== Proteins near RBM7 in mouse embryonic stem cells: 10 min miniTurbo labelling versus untagged cells ==

RBM7 is the RNA-binding subunit of the NEXT complex, which together with ZCCHC8 and the helicase MTR4 delivers short nuclear RNAs to the RNA exosome. Mouse embryonic stem cells expressing RBM7 fused to the biotin ligase miniTurbo were given biotin for ten minutes. Biotinylated proteins were captured on streptavidin beads and compared with the same capture from untagged cells.

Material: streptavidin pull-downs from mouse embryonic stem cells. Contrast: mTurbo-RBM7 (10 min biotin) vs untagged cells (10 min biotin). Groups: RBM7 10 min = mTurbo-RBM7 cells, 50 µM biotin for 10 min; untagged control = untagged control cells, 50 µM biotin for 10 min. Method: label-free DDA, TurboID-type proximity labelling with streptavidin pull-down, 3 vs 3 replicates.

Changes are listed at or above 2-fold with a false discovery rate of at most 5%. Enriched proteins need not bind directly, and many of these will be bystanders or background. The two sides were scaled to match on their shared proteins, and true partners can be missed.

Of 661 proteins compared, 156 were enriched.

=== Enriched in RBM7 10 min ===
symbol,name,fold,consistent_replicates
Xab2,Pre-mRNA-splicing factor SYF1,1400x,3/3
Mtrex,Exosome RNA helicase MTR4,680x,3/3
Rbm7,RNA-binding protein 7,540x,3/3
Prpf40a,Pre-mRNA-processing factor 40 homolog A,430x,3/3
Zcchc8,Zinc finger CCHC domain-containing protein 8,420x,3/3
Znf106,Zinc finger protein 106,290x,3/3
Plaa,Phospholipase A-2-activating protein,210x,3/3
Exosc10,Exosome complex component 10,190x,3/3
Hnrnpa1,Heterogeneous nuclear ribonucleoprotein A1,170x,3/3
Sall4,Sal-like protein 4,140x,3/3
Hells,Lymphocyte-specific helicase,130x,3/3
Znf638,Zinc finger protein 638,98x,3/3
Rbm25,RNA-binding protein 25,96x,3/3
Snrnp200,U5 small nuclear ribonucleoprotein 200 kDa helicase,92x,3/3
Sf3b1,Splicing factor 3B subunit 1,92x,3/3
Akap8,A-kinase anchor protein 8,66x,3/3
U2surp,U2 snRNP-associated SURP motif-containing protein,54x,3/3
Hnrnpa2b1,Heterogeneous nuclear ribonucleoproteins A2/B1,54x,3/3
Hcfc1,Host cell factor 1,50x,3/3
Prpf6,Pre-mRNA-processing factor 6,46x,3/3
Rbm17,Splicing factor 45,45x,3/3
Hnrnpc,Heterogeneous nuclear ribonucleoproteins C1/C2,41x,3/3
Thrap3,Thyroid hormone receptor-associated protein 3,39x,3/3
Eftud2,116 kDa U5 small nuclear ribonucleoprotein component,37x,3/3
Sbno1,Protein strawberry notch homolog 1,33x,3/3
Hnrnpa3,Heterogeneous nuclear ribonucleoprotein A3,31x,3/3
Phf3,PHD finger protein 3,25x,3/3
Xrn2,5'-3' exoribonuclease 2,24x,3/3
Ppp2r1a,Serine/threonine-protein phosphatase 2A 65 kDa regulatory subunit A alpha isoform,22x,3/3
Nasp,Nuclear autoantigenic sperm protein,20x,3/3
Tasor,Protein TASOR,19x,2/2
Eif4b,Eukaryotic translation initiation factor 4B,16x,3/3
Prpf4,U4/U6 small nuclear ribonucleoprotein Prp4,16x,3/3
Pabpc1,Polyadenylate-binding protein 1,16x,3/3
Hnrnpm,Heterogeneous nuclear ribonucleoprotein M,15x,3/3
Hnrnpf,Heterogeneous nuclear ribonucleoprotein F,13x,3/3
Kif4,Chromosome-associated kinesin KIF4,12x,3/3
Snrpd1,Small nuclear ribonucleoprotein Sm D1,12x,3/3
Nudt21,Cleavage and polyadenylation specificity factor subunit 5,11x,3/3
Matr3,Matrin-3,10x,3/3
Snrpd3,Small nuclear ribonucleoprotein Sm D3,10x,3/3
Trim28,Transcription intermediary factor 1-beta,9.4x,3/3
Ccnt1,Cyclin-T1,9x,3/3
Khsrp,Far upstream element-binding protein 2,8.7x,3/3
Prpf19,Pre-mRNA-processing factor 19,8.7x,3/3
Dhx15,ATP-dependent RNA helicase DHX15,8.6x,3/3
Hnrnpk,Heterogeneous nuclear ribonucleoprotein K,8.5x,3/3
Syncrip,Heterogeneous nuclear ribonucleoprotein Q,8.5x,3/3
Ppp2r2a,Serine/threonine-protein phosphatase 2A 55 kDa regulatory subunit B alpha isoform,8.4x,3/3
Srrm2,Serine/arginine repetitive matrix protein 2,8.1x,3/3
Bclaf1,Bcl-2-associated transcription factor 1,7.6x,3/3
Cdk11b,Cyclin-dependent kinase 11B,7.3x,3/3
Ncl,Nucleolin,7.1x,3/3
Cct8,T-complex protein 1 subunit theta,6.4x,3/3
Chd4,Chromodomain-helicase-DNA-binding protein 4,6.2x,3/3
Rif1,Telomere-associated protein RIF1,6.1x,3/3
Acin1,Apoptotic chromatin condensation inducer in the nucleus,5.9x,3/3
Ogt,UDP-N-acetylglucosamine--peptide N-acetylglucosaminyltransferase 110 kDa subunit,5.8x,3/3
Nup153,Nuclear pore complex protein Nup153,5.8x,3/3
Dis3,Exosome complex exonuclease RRP44,5.7x,3/3
Nop56,Nucleolar protein 56,5x,3/3
Ddx46,Probable ATP-dependent RNA helicase DDX46,5x,3/3
Txn,Thioredoxin,4.5x,3/3
Sfpq,"Splicing factor, proline- and glutamine-rich",4.5x,3/3
Acly,ATP-citrate synthase,4.4x,2/2
Puf60,Poly(U)-binding-splicing factor PUF60,4.3x,3/3
Ranbp3,Ran-binding protein 3,4.3x,3/3
Cct5,T-complex protein 1 subunit epsilon,4.2x,3/3
Ruvbl2,RuvB-like 2,3.9x,3/3
Snrnp70,U1 small nuclear ribonucleoprotein 70 kDa,3.7x,3/3
Ddx5,Probable ATP-dependent RNA helicase DDX5,3.6x,3/3
Snrpa1,U2 small nuclear ribonucleoprotein A',3.5x,3/3
Zfp980,Zinc finger protein 980,3.4x,3/3
Top1,DNA topoisomerase 1,3.4x,3/3
Hdac1,Histone deacetylase 1,3.2x,3/3
Msh6,DNA mismatch repair protein Msh6,3.2x,3/3
Trir,Telomerase RNA component interacting RNase,3.2x,3/3
Nop58,Nucleolar protein 58,3x,3/3
Rbbp7,Histone-binding protein RBBP7,2.9x,3/3
Cfap20,Cilia- and flagella-associated protein 20,2.9x,2/2
Hnrnpl,Heterogeneous nuclear ribonucleoprotein L,2.7x,3/3
Snu13,NHP2-like protein 1,2.6x,3/3
Tcof1,Treacle protein,2.5x,3/3
Naa50,N-alpha-acetyltransferase 50,2.5x,3/3
Nono,Non-POU domain-containing octamer-binding protein,2.5x,3/3
Tardbp,TAR DNA-binding protein 43,2.5x,3/3
Prpf38b,Pre-mRNA-splicing factor 38B,2.5x,2/2
Khdrbs1,"KH domain-containing, RNA-binding, signal transduction-associated protein 1",2.4x,3/3
Abcf1,ATP-binding cassette sub-family F member 1,2.4x,3/3
Cct2,T-complex protein 1 subunit beta,2.3x,3/3
Cct7,T-complex protein 1 subunit eta,2.2x,3/3
Hnrnpab,Heterogeneous nuclear ribonucleoprotein A/B,2.2x,3/3
Rbm14,RNA-binding protein 14,2.2x,3/3
Cpsf6,Cleavage and polyadenylation specificity factor subunit 6,2.2x,3/3
H4c1,Histone H4,2.2x,3/3
Rsl1d1,Ribosomal L1 domain-containing protein 1,2.1x,3/3

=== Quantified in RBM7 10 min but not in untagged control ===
gene_name,protein,replicates_detected
Set,Protein SET,3/3
Zc3h18,Zinc finger CCCH domain-containing protein 18,3/3
Exosc3,Exosome complex component RRP40,3/3
Raver1,Ribonucleoprotein PTB-binding 1,3/3
Exosc6,Exosome complex component MTR3,3/3
Fip1l1,Pre-mRNA 3'-end-processing factor FIP1,3/3
Mphosph6,M-phase phosphoprotein 6,3/3
Exosc5,Exosome complex component RRP46,3/3
Naf1,H/ACA ribonucleoprotein complex non-core subunit NAF1,3/3
Nhp2,H/ACA ribonucleoprotein complex subunit 2,3/3
Gpatch1,G patch domain-containing protein 1,3/3
Agfg1,Arf-GAP domain and FG repeat-containing protein 1,3/3
Cherp,Calcium homeostasis endoplasmic reticulum protein,3/3
Exosc1,Exosome complex component CSL4,3/3
Xiap,E3 ubiquitin-protein ligase XIAP,3/3
Nanog,Homeobox protein NANOG,3/3
Cfdp1,Craniofacial development protein 1,3/3
Aqr,RNA helicase aquarius,3/3
Ddx23,Probable ATP-dependent RNA helicase DDX23,3/3
Rbbp6,E3 ubiquitin-protein ligase RBBP6,3/3
Tdp2,Tyrosyl-DNA phosphodiesterase 2,3/3
Snrnp40,U5 small nuclear ribonucleoprotein 40 kDa protein,3/3
Sart1,U4/U6.U5 tri-snRNP-associated protein 1,3/3
Sf3b6,Splicing factor 3B subunit 6,3/3
Isy1,Pre-mRNA-splicing factor ISY1 homolog,3/3
Strbp,Spermatid perinuclear RNA-binding protein,3/3
Ilf2,Interleukin enhancer-binding factor 2,3/3
Sf3b2,Splicing factor 3B subunit 2,3/3
Pcnp,PEST proteolytic signal-containing nuclear protein,3/3
Ik,Protein Red,3/3
Cdc5l,Cell division cycle 5-like protein,3/3
Cpsf7,Cleavage and polyadenylation specificity factor subunit 7,3/3
Snrpd2,Small nuclear ribonucleoprotein Sm D2,3/3
Ddx42,ATP-dependent RNA helicase DDX42,3/3
Leng8,Leukocyte receptor cluster member 8 homolog,3/3
Tagln2,Transgelin-2,3/3
Sart3,"Spliceosome associated factor 3, U4/U6 recycling protein",3/3
Med15,Mediator of RNA polymerase II transcription subunit 15,3/3
Bud13,BUD13 homolog,3/3
Cpsf4,Cleavage and polyadenylation specificity factor subunit 4,3/3
Ssb,Lupus La protein homolog,3/3
Cpsf2,Cleavage and polyadenylation specificity factor subunit 2,3/3
Csnk2a1,Casein kinase II subunit alpha,3/3
Psme3,Proteasome activator complex subunit 3,3/3
Pspc1,Paraspeckle component 1,3/3
Rbm22,Pre-mRNA-splicing factor RBM22,3/3
Wdr33,pre-mRNA 3' end processing protein WDR33,3/3
Tdrp,Testis development-related protein,3/3
Ppp4r3a,Serine/threonine-protein phosphatase 4 regulatory subunit 3A,3/3
Rbm10,RNA-binding protein 10,3/3
Znf609,Zinc finger protein 609,3/3
Sumo2/Sumo3,Small ubiquitin-related modifier 2,3/3
Tnpo1,Transportin-1,3/3
Wdr83,WD repeat domain-containing protein 83,3/3
Tfip11,Tuftelin-interacting protein 11,3/3
Fubp1,Far upstream element-binding protein 1,3/3
Racgap1,Rac GTPase-activating protein 1,3/3
Cdk9,Cyclin-dependent kinase 9,3/3
Rrp15,RRP15-like protein,3/3
Cd2bp2,CD2 antigen cytoplasmic tail-binding protein 2,3/3

ZCCHC8, MTR4, EXOSC10 and several exosome core subunits rank near the top alongside the bait, matching the canonical NEXT-exosome assembly. Many spliceosome components also rise, among them SNRNP200, SF3B1, PRPF6, EFTUD2 and SYF1 (XAB2), consistent with RBM7 acting on intron-containing nascent RNA.